Plcxd3 (PI-PLC X domain-containing protein 3) in Mus musculus

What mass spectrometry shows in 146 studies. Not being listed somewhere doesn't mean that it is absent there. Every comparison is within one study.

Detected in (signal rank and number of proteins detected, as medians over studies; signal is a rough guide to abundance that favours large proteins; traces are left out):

Neuro-2a cells  no. 920 of 4400 (2 studies, 620 to 1200)
midbrain  no. 1100 of 5100 (1 study)
nucleus accumbens  no. 1000 of 3400 (2 studies, 980 to 1000)
olfactory bulb  no. 1300 of 4800 (2 studies, 920 to 1600)
cerebellum  no. 1400 of 5500 (9 studies, middle half 1300 to 2100)
MIN6 cells  no. 1800 of 8300 (1 study)
hypothalamus  no. 1500 of 5000 (8 studies, middle half 1300 to 1700)
cortex  no. 1500 of 4200 (3 studies, 1500 to 3400)
striatum  no. 1900 of 6500 (5 studies, 1300 to 5900)
brainstem  no. 1700 of 5000 (2 studies, 1500 to 2000)
primary neurons  no. 2500 of 9200 (1 study)
cultured hippocampal neurons  no. 1700 of 4400 (1 study)
medial forebrain bundle  no. 1000 of 1500 (1 study)
brain  no. 2100 of 5500 (38 studies, middle half 1500 to 2600)
prefrontal cortex  no. 2200 of 6200 (3 studies, 1700 to 3300)
corpus callosum  no. 2000 of 5100 (2 studies, 1800 to 2300)
hippocampus  no. 2000 of 4500 (33 studies, middle half 1600 to 2200)
cerebral cortex  no. 2100 of 5000 (11 studies, middle half 1900 to 2400)
mixed forebrain culture  no. 1700 of 3300 (1 study)
thalamus  no. 2900 of 8800 (1 study)
Purkinje cells  no. 1600 of 2600 (1 study)
hippocampal CA pyramidal cell layer  no. 2000 of 3800 (1 study)
muscle  no. 2000 of 3500 (1 study)
spinal cord  no. 2100 of 3500 (3 studies, 1200 to 2600)
frontal cortex  no. 2700 of 5400 (2 studies, 2500 to 2800)
ventral tegmental area  no. 2100 of 3200 (1 study)
dentate gyrus  no. 2600 of 4700 (1 study)
cortico-hippocampal neurons  no. 2400 of 3800 (1 study)
pancreatic islets  no. 4000 of 8400 (3 studies, 3000 to 4400)
hippocampal neurons  no. 3800 of 7300 (2 studies, 3500 to 4100)
cortical neurons  no. 3500 of 6200 (4 studies, 1800 to 5800)
forebrain  no. 4200 of 7600 (1 study)
dorsal root ganglion  no. 4500 of 7900 (3 studies, 3100 to 4600)
retina  no. 4100 of 6100 (5 studies, 2200 to 4500)
embryo head  no. 5100 of 7400 (1 study)

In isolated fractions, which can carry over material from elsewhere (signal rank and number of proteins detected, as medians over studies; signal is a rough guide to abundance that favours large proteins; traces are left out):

hippocampus, cytosol  no. 990 of 7800 (1 study)
cerebral cortex, cytosol  no. 1100 of 8200 (1 study)
cortical neuron neurites, neurites  no. 860 of 4500 (1 study)
cerebral cortex, synaptosomes  no. 1400 of 8100 (1 study)
brain, extracellular vesicles  no. 1100 of 3700 (1 study)
hippocampus, synaptosomes  no. 1700 of 8100 (1 study)
cortical neuron soma, soma  no. 1400 of 5800 (1 study)
striatum, synaptosomes  no. 1700 of 7800 (1 study)
inferior colliculus, synaptosome-enriched P2 fraction  no. 1400 of 4700 (1 study)

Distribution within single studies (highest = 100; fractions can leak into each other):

brain 100, kidney 13, liver 7
brain 100, liver 12, kidney 9
brain 100, gonadal adipose tissue 13, lung 12, subcutaneous white adipose tissue 11
dorsal spinal cord 100, dorsal root ganglion 40, sciatic nerve 33
olfactory bulb 100, septum 80, cerebellum 80, striatum 80, down to frontal cortex 43

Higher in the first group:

oxaliplatin (50 uM, 48 h) vs vehicle [cultured dorsal root ganglion explants of adult wild-type mice]: 1.7× (n=4)
APP NL-G-F knock-in vs wild type, 12 months old [CD11b-positive microglia isolated from cerebrum of mice]: 2.9× (n=3)

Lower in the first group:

heterozygous Chchd10 mutant knock-in vs wild type [heart tissue of mice]: 1.3× (n=4)
spared nerve injury vs sham surgery, 14 days after [sciatic nerve of 4-week-old male mice]: 2× (n=6)
cold (5 °C) vs thermoneutral (30 °C), 3 weeks [subcutaneous white adipose tissue of male C57BL/6J mice]: quantified only in sWAT thermoneutral (n=5)

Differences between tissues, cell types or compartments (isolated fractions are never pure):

brain capillary fraction vs whole brain lysate [Mus musculus]: quantified only in whole brain (n=4)
isolated brain endothelial cells vs full brain tissue [Mus musculus]: quantified only in Full brain (n=4)
cerebellum vs frontal cortex [Mus musculus]: 1.8× higher (n=8)
dorsal spinal cord vs dorsal root ganglia [Mus musculus]: 2.5× higher (n=6)
kidney vs brain [Mus musculus]: 7.9× lower (n=2)
kidney vs brain [Mus musculus]: 11× lower (n=2)
liver vs brain [Mus musculus]: 14× lower (n=2)
liver vs brain [Mus musculus]: 8.3× lower (n=2)